## Phosphorylcholine

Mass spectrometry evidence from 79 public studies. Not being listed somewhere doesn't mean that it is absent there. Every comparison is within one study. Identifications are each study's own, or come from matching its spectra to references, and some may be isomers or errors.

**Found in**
- liver (Mus musculus); 5 studies
- gastrocnemius muscle (Mus musculus); 4 studies
- blood plasma (Mus musculus); 3 studies
- heart (Mus musculus); 3 studies
- blood plasma (Homo sapiens); 2 studies
- feces (Mus musculus); 2 studies
- kidney (Mus musculus); 2 studies
- CD8+ T cells (Mus musculus); 2 studies
- retina (Mus musculus); 2 studies
- frontal cortex (Mus musculus); 2 studies
- cultured cells (Saccharomyces cerevisiae); 2 studies
- whole animal (Caenorhabditis elegans); 1 study
- L1 larva (Caenorhabditis elegans); 1 study
- milk (Capra hircus); 1 study
- larva (Danio rerio); 1 study
- latex (Hevea brasiliensis); 1 study
- liver (Homo sapiens); 1 study
- blood serum (Homo sapiens); 1 study
- cerebrospinal fluid (Homo sapiens); 1 study
- 8988T cells (Homo sapiens); 1 study
- blood platelets (Homo sapiens); 1 study
- HOG cells (Homo sapiens); 1 study
- midbrain organoids (Homo sapiens); 1 study
- blood (Homo sapiens); 1 study
- neutrophils (Homo sapiens); 1 study
- KURAMOCHI cells (Homo sapiens); 1 study
- JHOC-5 cells (Homo sapiens); 1 study
- U2OS cells (Homo sapiens); 1 study
- HT-1080 cells (Homo sapiens); 1 study
- T cells (Homo sapiens); 1 study
- MIA PaCa-2 cells (Homo sapiens); 1 study
- IMR-90 cells (Homo sapiens); 1 study
- HEK293T cells (Homo sapiens); 1 study
- A-498 cells (Homo sapiens); 1 study
- UMRC-2 cells (Homo sapiens); 1 study
- UMRC-6 cells (Homo sapiens); 1 study
- glioma stem cells (Homo sapiens); 1 study
- bone marrow (Mus musculus); 1 study
- feces (Mus musculus with Clostridia); 1 study
- C2C12 myoblasts (Mus musculus); 1 study
- quadriceps muscle (Mus musculus); 1 study
- small intestine contents (Mus musculus); 1 study
- brown adipose tissue (Mus musculus); 1 study
- hematopoietic stem and progenitor cells (Mus musculus); 1 study
- blood serum (Mus musculus); 1 study
- cecum (Mus musculus); 1 study
- cecum (Mus musculus with microbial community); 1 study
- cecal contents (Mus musculus); 1 study
- embryonic fibroblasts (Mus musculus); 1 study
- HY19636 cells (Mus musculus); 1 study
- small intestine (Mus musculus); 1 study
- urine (Mus musculus); 1 study
- extensor digitorum longus muscle (Mus musculus); 1 study
- soleus muscle (Mus musculus); 1 study
- 3T3-L1 cells (Mus musculus); 1 study
- astrocytes (Mus musculus); 1 study
- infected red blood cells (Plasmodium falciparum with Homo sapiens); 1 study
- blood plasma (Rattus norvegicus); 1 study
- adult female worms (Schistosoma mansoni); 1 study
- tadpole (Xenopus tropicalis); 1 study
- whole tadpole (Xenopus tropicalis); 1 study
- gut (microbial community with Mus musculus); 1 study
- small intestine contents (microbial community with Mus musculus); 1 study
- cecal contents (microbial community with Mus musculus); 1 study

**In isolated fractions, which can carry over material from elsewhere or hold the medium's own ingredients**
- cardiac fibroblasts, culture medium (Homo sapiens); 1 study

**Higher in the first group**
- culture supernatant of Pseudomonas aeruginosa CW41 in a hollow-fiber infection model; ceftolozane/tazobactam 4.5 g/day vs untreated, at 47 h: 2.8× (n=3)
- culture supernatant of Pseudomonas aeruginosa CW41 in a hollow-fiber infection model; ceftolozane/tazobactam 9 g/day vs untreated, at 47 h: 3.2× (n=3)
- mouse embryonic fibroblasts; Pten knockout vs wild type: 2.4× (n=3)
- feces of female C57BL/6J mice bearing subcutaneous tumors; high-cellulose purified diet with 1.9% inulin vs low-fiber purified diet, both with anti-PD-1: 3× (n=6)
- feces of female C57BL/6J mice bearing subcutaneous tumors; high-cellulose purified diet with 8% inulin vs low-fiber purified diet, both with anti-PD-1: 11× (n=6)
- HY19636 mouse pancreatic ductal adenocarcinoma cells; DRP-104 vs untreated: 2.2× (n=3)
- P. falciparum 3D7-infected human erythrocyte cultures; indolmycin vs untreated, 78 h after drug administration (second cycle, 34 hpi): 2× (n=3)
- P. falciparum 3D7-infected human erythrocyte cultures; indolmycin vs untreated, 88 h after drug administration (second cycle, 44 hpi): 3.4× (n=3)
- human OVCAR-5 cells; carboplatin-resistant vs parental: 15× (n=3)
- whole stage 41-43 Xenopus tropicalis tadpoles; g6pdi vs DMSO: 2.1× (n=3)
- whole Caenorhabditis elegans worms; fasting for 4 hours vs fed ad libitum: 1.5× (n=3)

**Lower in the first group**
- mouse 3T3-L1 cells; MDI differentiation day 4 vs undifferentiated: 6.2× (n=3)
- mouse 3T3-L1 cells; MDI differentiation day 8 vs undifferentiated: 4.3× (n=3)
- mouse 3T3-L1 cells; day 7 of differentiation vs day 0, control siRNA: 1.6× (n=3)
- plasma from adult humans; septic shock vs ambulatory controls: 2.9× (n=19)
- plasma from adult humans; bacteremia without sepsis vs ambulatory controls: 1.6× (n=18)
- plasma from adult humans; cardiogenic shock vs ambulatory controls: 1.9× (n=19)
- activated CD8+ T cells from mouse spleen and lymph nodes, cultured in vitro; serine-free vs serine-replete medium, in GOT1 knockout cells: 1.8× (n=3)
- activated CD8+ T cells from mouse spleen and lymph nodes, cultured in vitro; GOT1 knockout vs wild type, in serine-free medium: 2.8× (n=3)
- activated splenic naive CD8+ T cells from male C57BL/6J mice, cultured with anti-CD3, anti-CD28 and IL-2 for 24 h; G6pd knockout vs G6pd control: 37× (n=3)
- activated splenic CD8+ T cells from mice, cultured 24 h with anti-CD3, anti-CD28 and IL-2; Pgd knockout vs Pgd flox/flox control: 2.3× (n=3)
- cecal contents of mice; 36 °C vs 22 °C ambient temperature for 7 days: 1.9× (n=10)
- SAM1 SAM2 double-knockout Saccharomyces cerevisiae cells (CEN.PK); 2 h after SAM withdrawal vs 0 h: 3.2× (n=3)
- SAM1 SAM2 double-knockout Saccharomyces cerevisiae cells (CEN.PK); 6 h after SAM withdrawal vs 0 h: 2.4× (n=3)
- gastrocnemius muscle of male C57BL/6J mice; aged (28 months) vs young (8 weeks): 1.5× (n=5)
- gastrocnemius muscle of 4-month-old male C57BL/6J mice; 48 h fasting vs control: 2× (n=4)
- gastrocnemius muscle of 4-month-old male muscle-specific FoxO1,3,4 triple-knockout mice vs gastrocnemius muscle of 4-month-old male FoxO1,3,4flox/flox mice; FoxO1,3,4 muscle knockout vs FoxO1,3,4flox/flox, both not immobilized: 1.6× (n=4)
- human HOG oligodendroglioma cells expressing IDH1 R132H vs human HOG oligodendroglioma cells expressing empty vector; IDH1 R132H vs empty vector, both with DMSO: 1.9× (n=8)
- human JHOC5 ovarian cancer cells with doxycycline-inducible FDX2 knockout; FDX2 loss (doxycycline withdrawal for 5 days) vs FDX2 expressed (with doxycycline): 1.8× (n=4)
- kidneys of newborn (P0) mice; prenatal rapamycin vs vehicle in Tsc1 knockout: 1.6× (n=5)
- human Kuramochi ovarian cancer cells, drug-naive parental; olaparib (320 uM, 24 h) vs untreated: 1.8× (n=3)
- whole 7-day-old zebrafish larvae; ndufs2-/- vs wild type: 3× (n=3)
- liver of adult male and female C57BL/6J mice; high-fat diet with 1.5% BHA vs high-fat diet alone: 2.4× (n=14)
- whole stage 41 Xenopus tropicalis tadpoles; human IMPDH2 S160del overexpression vs uninjected: 2.3× (n=5)
- whole stage 41 Xenopus tropicalis tadpoles; human IMPDH2 S160del vs wild-type human IMPDH2 overexpression: 2.4× (n=5)